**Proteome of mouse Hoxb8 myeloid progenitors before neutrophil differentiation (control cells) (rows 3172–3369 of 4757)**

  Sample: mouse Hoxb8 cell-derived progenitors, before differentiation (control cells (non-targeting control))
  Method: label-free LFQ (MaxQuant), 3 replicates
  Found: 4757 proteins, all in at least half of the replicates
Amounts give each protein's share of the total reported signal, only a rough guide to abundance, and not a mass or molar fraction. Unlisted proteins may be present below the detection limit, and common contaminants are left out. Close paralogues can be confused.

Rank	Gene	Share (ppm)	Found in
3172	Fgd2	32	3/3
3173	Esyt2	32	3/3
3174	Sp3	32	3/3
3175	Maip1	32	3/3
3176	Rabgap1	32	3/3
3177	Syap1	32	3/3
3178	Nfkb1	32	3/3
3179	Ppil2	32	3/3
3180	Cip2a	32	3/3
3181	Ints6	32	3/3
3182	Limk2	32	3/3
3183	Mrps6	32	3/3
3184	Ints4	32	3/3
3185	Mark2	32	3/3
3186	Uqcc6	32	3/3
3187	Rbm27	32	3/3
3188	Slc25a22	32	3/3
3189	Dhdh	32	3/3
3190	Rela	32	3/3
3191	Ints1	32	3/3
3192	Tubgcp4	32	3/3
3193	Wdr48	32	3/3
3194	Cnot10	32	3/3
3195	Tia1	32	3/3
3196	Champ1	32	3/3
3197	Hirip3	32	3/3
3198	Dcun1d5	32	3/3
3199	Nbr1	32	3/3
3200	Trim33	32	3/3
3201	Cnot7	32	3/3
3202	Ago2	31	3/3
3203	Cnot8	31	3/3
3204	Kdm2a	31	3/3
3205	Stx7	31	3/3
3206	Git1	31	3/3
3207	Hsd11b1	31	3/3
3208	Plcb3	31	3/3
3209	Itprid2	31	3/3
3210	Ncoa3	31	3/3
3211	Plekho2	31	3/3
3212	Unc119	31	3/3
3213	Oard1	31	3/3
3214	Synj1	31	3/3
3215	Rassf4	31	3/3
3216	Polr1a	31	3/3
3217	Nbeal2	31	3/3
3218	Tti1	31	3/3
3219	Parp2	31	3/3
3220	Ttc33	31	3/3
3221	Csnk1d	31	3/3
3222	Vps36	31	3/3
3223	Hsdl2	31	3/3
3224	Gnl3l	31	3/3
3225	Mob4	31	3/3
3226	Rpap1	31	3/3
3227	Ube2t	31	3/3
3228	Arl2	31	3/3
3229	Dhx38	31	3/3
3230	Anln	31	3/3
3231	Ptpn23	31	3/3
3232	Setd1a	31	3/3
3233	Arhgef18	31	3/3
3234	Naa16	31	3/3
3235	Phax	31	3/3
3236	Vps39	31	3/3
3237	Mrpl55	31	3/3
3238	Nol8	31	3/3
3239	Rbms1	31	3/3
3240	Rragc/Rragd	31	3/3
3241	Gigyf1	31	2/3
3242	Cyfip1	31	3/3
3243	Mtmr3	30	3/3
3244	Dpp9	30	3/3
3245	Pik3r1	30	3/3
3246	Ppp3cb	30	3/3
3247	Fxr2	30	3/3
3248	Ccdc117	30	3/3
3249	Htt	30	3/3
3250	Chmp1a	30	3/3
3251	Bin1	30	3/3
3252	Alg8	30	3/3
3253	Mphosph6	30	3/3
3254	Ctu2	30	3/3
3255	Exoc4	30	3/3
3256	Syne3	30	3/3
3257	Nanp	30	3/3
3258	Tsc22d4	30	3/3
3259	Mad1l1	30	3/3
3260	Hspa2	30	3/3
3261	Chchd1	30	3/3
3262	Fam111a	30	3/3
3263	Echdc1	30	3/3
3264	Dffa	30	3/3
3265	Nceh1	30	3/3
3266	Dctpp1	30	3/3
3267	Gnpnat1	30	3/3
3268	Gna13	30	3/3
3269	Nt5dc1	30	3/3
3270	Ftsj1	30	3/3
3271	Bles03	30	3/3
3272	Smyd3	30	3/3
3273	Spon1	30	3/3
3274	Ntmt1	30	3/3
3275	Ubxn6	30	3/3
3276	Smap2	30	3/3
3277	Ankrd28	30	3/3
3278	Slc7a6	30	3/3
3279	Gtf3c1	30	3/3
3280	Ankhd1	30	3/3
3281	Custos	30	3/3
3282	Sap30	30	3/3
3283	Ogfod1	30	3/3
3284	Carnmt1	30	3/3
3285	Ddx54	30	3/3
3286	Ranbp9	30	3/3
3287	Pdk1	30	3/3
3288	Cep170	30	3/3
3289	Rufy1	30	3/3
3290	Tle3	30	3/3
3291	Nenf	30	3/3
3292	Ltv1	30	3/3
3293	Emc4	30	3/3
3294	Ercc6l	30	3/3
3295	Znf143	30	2/3
3296	Nfkb2	30	3/3
3297	Ugdh	30	3/3
3298	Sin3b	30	2/3
3299	Rock2	30	3/3
3300	Med19	30	3/3
3301	Vps33b	30	3/3
3302	Unk	30	3/3
3303	Tars2	30	3/3
3304	Anapc2	30	3/3
3305	Rraga/Rragb	30	3/3
3306	Usp38	30	3/3
3307	Dnajb4	30	3/3
3308	Ppm1a	30	3/3
3309	Timm23	30	3/3
3310	Rbl1	30	3/3
3311	Dbr1	29	3/3
3312	Mt-Cyb	29	3/3
3313	Txnl4a	29	3/3
3314	Rnf40	29	3/3
3315	Dctn6	29	3/3
3316	Slain2	29	3/3
3317	Vps35l	29	3/3
3318	Ldlr	29	3/3
3319	Ints10	29	3/3
3320	Cd68	29	3/3
3321	Pikfyve	29	3/3
3322	Usp16	29	2/3
3323	Arl11	29	3/3
3324	Chaf1b	29	3/3
3325	Dok1	29	3/3
3326	Cactin	29	3/3
3327	Ppil4	29	3/3
3328	Rabl6	29	3/3
3329	Mideas	29	2/3
3330	Poglut1	29	3/3
3331	Znf593	29	3/3
3332	Cryz	29	3/3
3333	Ccnt1	29	3/3
3334	Sco2	29	3/3
3335	Med24	29	3/3
3336	Coil	29	3/3
3337	Eif1ad	29	3/3
3338	Lrrfip2	29	3/3
3339	Ube2g2	29	3/3
3340	Lin7c	29	3/3
3341	Prkcb	29	3/3
3342	Arhgef7	29	3/3
3343	Ikbkg	29	3/3
3344	Fam32a	29	3/3
3345	Ddx41	29	3/3
3346	Coq5	29	3/3
3347	Ppp4r3b	29	3/3
3348	Pik3cd	29	3/3
3349	Rnf126	29	3/3
3350	Strn4	29	3/3
3351	Tmem30a	29	3/3
3352	Tbl1xr1	29	3/3
3353	Mrps17	29	3/3
3354	Exosc1	29	3/3
3355	Gosr1	29	3/3
3356	Utp25	29	3/3
3357	Golga5	29	3/3
3358	Eipr1	29	3/3
3359	Gpc1	29	3/3
3360	Rpp25l	29	3/3
3361	Fnta	29	3/3
3362	Usp8	29	3/3
3363	Sigirr	28	3/3
3364	Atp2b4	28	3/3
3365	Nubp1	28	3/3
3366	Galnt7	28	3/3
3367	Rxrb	28	3/3
3368	Eif2b1	28	3/3
3369	Cnot11	28	3/3